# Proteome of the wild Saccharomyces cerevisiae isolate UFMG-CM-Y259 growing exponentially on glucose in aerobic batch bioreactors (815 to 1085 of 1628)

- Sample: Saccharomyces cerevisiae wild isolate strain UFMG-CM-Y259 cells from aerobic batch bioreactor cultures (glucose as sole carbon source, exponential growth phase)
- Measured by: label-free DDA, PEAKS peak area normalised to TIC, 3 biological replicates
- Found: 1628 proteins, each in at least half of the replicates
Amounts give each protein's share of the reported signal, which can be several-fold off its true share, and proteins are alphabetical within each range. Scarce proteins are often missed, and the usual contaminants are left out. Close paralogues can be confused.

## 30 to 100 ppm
AIP1 [P46680]; ARP2 [P32381]; ARP3 [P47117]; ASP1 [P38986]; CAR2 [P07991]; CCS1 [P40202]; DBP9 [Q06218]; DCS1 [Q06151]; DNM1 [P54861]; EMI2 [Q04409]; END3 [P39013].
ERG12 [P07277]; ERP1 [Q05359]; ESF1 [Q06344]; HMO1 [Q03973]; HOG1 [P32485]; MDM38 [Q08179]; MGE1 [P38523]; MIA40 [P36046]; MIC60 [P36112]; MRI1 [Q06489]; NMD3 [P38861].
NOC3 [Q07896]; NUP2 [P32499]; PHB1 [P40961]; PHO91 [P27514]; RAS2 [P01120]; RPN5 [Q12250]; RPN6 [Q12377]; RPN8 [Q08723]; SEC7 [P11075]; SEH1 [P53011]; SER2 [P42941].
SFM1 [Q12314]; SRP14 [P38985]; TIM23 [P32897]; TOM1 [Q03280]; TOM22 [P49334]; TPD3 [P31383]; URA6 [P15700]; XRN1 [P22147]; YAT1 [P80235]; YBR085C-A [O43137]; YPR148C [Q06523].

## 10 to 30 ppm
AAP1 [P37898]; ABP140 [Q08641]; ACS1 [Q01574]; AIM2 [P39721]; AIM9 [P40053]; AKL1 [P38080]; ALT1 [P52893]; APE1 [P14904]; APM3 [P38153]; ARC19 [P33204]; ARC35 [P53731].
ARD1 [P07347]; ARI1 [P53111]; ARL1 [P38116]; ATP16 [Q12165]; ATP18 [P81450]; AYR1 [P40471]; BBC1 [P47068]; BCP1 [Q06338]; BCY1 [P07278]; BFR2 [Q06631]; BNA1 [P47096].
BOI1 [P38041]; CAP1 [P28495]; CBP6 [P07253]; CCP1 [P00431]; CCW14 [O13547]; CDC34 [P14682]; CDC37 [P06101]; CDC39 [P25655]; CDC42 [P19073]; CHO2 [P05374]; CKB2 [P38930].
CLC1 [P17891]; COQ5 [P49017]; CPT1 [P17898]; CSE1 [P33307]; CSL4 [P53859]; CSS1 [P40442]; CWH43 [P25618]; DBP8 [P38719]; DCG1 [P32460]; DRS1 [P32892]; DUS3 [Q06053].
EBP2 [P36049]; ECM14 [P38836]; ECM32 [P32644]; ELF1 [P36053]; ELO1 [P39540]; ELO3 [P40319]; EMG1 [Q06287]; ENP2 [P48234]; ENT3 [P47160]; ERG25 [P53045]; ERG26 [P53199].
ERG4 [P25340]; ERJ5 [P43613]; ERV25 [P54837]; FAA3 [P39002]; FES1 [P38260]; FTR1 [P40088]; GBP2 [P25555]; GCD1 [P09032]; GCD14 [P46959]; GCN3 [P14741]; GDB1 [Q06625].
GET2 [P40056]; GIM5 [Q04493]; GOR1 [P53839]; GRX1 [P25373]; GRX5 [Q02784]; GSF2 [Q04697]; GUT2 [P32191]; HAM1 [P47119]; HCA4 [P20448]; HEK2 [P38199]; HEM15 [P16622].
HGH1 [P48362]; HRB1 [P38922]; HTZ1 [Q12692]; IKI3 [Q06706]; IMP4 [P53941]; INH1 [P01097]; INM1 [P38710]; IST2 [P38250]; ISU1 [Q03020]; KRE6 [P32486]; KRR1 [P25586].
LCB2 [P40970]; LEO1 [P38439]; LSG1 [P53145]; LSM4 [P40070]; MEU1 [Q07938]; MGM101 [P32787]; MMS2 [P53152]; MRPL13 [Q02204]; MRPL19 [P53875]; MRPS35 [P53292]; MRS6 [P32864].
MTC1 [P47018]; MYO2 [P19524]; NET1 [P47035]; NIT1 [P40447]; NIT3 [P49954]; NMA111 [P53920]; NOB1 [Q08444]; NOP10 [Q6Q547]; NOP13 [P53883]; NOP15 [P53927]; NOP16 [P40007].
NOP4 [P37838]; NOP9 [P47077]; NUP145 [P49687]; NUP57 [P48837]; ODC1 [Q03028]; OPI3 [P05375]; PAM16 [P42949]; PAN1 [P32521]; PAN5 [P38787]; PAT1 [P25644]; PDH1 [Q12428].
PLB1 [P39105]; PMR1 [P13586]; POB3 [Q04636]; POL5 [P39985]; POM152 [P39685]; PPH22 [P23595]; PRE4 [P30657]; PRE7 [P23724]; PST2 [Q12335]; PTC2 [P39966]; PTM1 [P32857].
QNS1 [P38795]; RAD27 [P26793]; RAD51 [P25454]; RBG2 [P53295]; RDI1 [Q12434]; RDL1 [Q12305]; REB1 [P21538]; REI1 [P38344]; REP1 [P03871]; RET3 [P53600]; RMT2 [Q03305].
ROK1 [P45818]; RPA34 [P47006]; RPB9 [P27999]; RPF2 [P36160]; RPN12 [P32496]; RPN3 [P40016]; RPT1 [P33299]; RRP6 [Q12149]; RSC8 [P43609]; RSN1 [Q03516]; RTG2 [P32608].
RVS161 [P25343]; SAS10 [Q12136]; SCJ1 [P25303]; SDA1 [P53313]; SDO1 [Q07953]; SEC17 [P32602]; SEC18 [P18759]; SEC28 [P40509]; SEC63 [P14906]; SEC66 [P33754]; SFT2 [P38166].
SGN1 [P40561]; SHE10 [P53075]; SLA2 [P33338]; SNF1 [P06782]; SNF4 [P12904]; SNL1 [P40548]; SPN1 [Q06505]; SPT6 [P23615]; SQT1 [P35184]; SRP21 [P32342]; SRP68 [P38687].
STE23 [Q06010]; STE24 [P47154]; STH1 [P32597]; STO1 [P34160]; SUA5 [P32579]; SUR7 [P54003]; SYO1 [Q07395]; SYP1 [P25623]; TAF12 [Q03761]; TCB3 [Q03640]; THO1 [P40040].
TIF11 [P38912]; TIM50 [Q02776]; TIM8 [P57744]; TMA108 [P40462]; TOM20 [P35180]; TPS2 [P31688]; TPS3 [P38426]; TUM1 [Q08686]; TWF1 [P53250]; URA4 [P20051]; URA8 [P38627].
UTP10 [P42945]; UTP13 [Q05946]; UTP15 [Q04305]; UTP18 [P40362]; UTP20 [P35194]; UTP6 [Q02354]; UTP9 [P38882]; VPS21 [P36017]; VTC4 [P47075]; YCK2 [P23292]; YCP4 [P25349].
YDL086W [Q07505]; YER156C [P40093]; YGK1 [P53144]; YGP1 [P38616]; YIL108W [P40483]; YJL055W [P47044]; YJL133C-A [Q3E7A3]; YKL033W-A [Q86ZR7]; YKR018C [P36114]; YLH47 [Q06493]; YLR413W [Q06689].
YMC1 [P32331]; YMR027W [Q04371]; YMR074C [Q04773]; YPD1 [Q07688]; YPK1 [P12688]; YPL245W [Q12179]; YVH1 [Q02256].